== Small nuclear ribonucleoprotein Sm D2 (MGAL_10B054381), Mytilus galloprovincialis ==

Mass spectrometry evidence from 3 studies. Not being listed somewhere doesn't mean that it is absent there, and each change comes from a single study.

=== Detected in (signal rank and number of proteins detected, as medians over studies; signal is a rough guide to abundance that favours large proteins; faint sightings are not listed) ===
gill  rank 680 of 3600 (1 study)
hemocytes  rank 380 of 1100 (1 study)
oocytes  rank 700 of 2700 (1 study)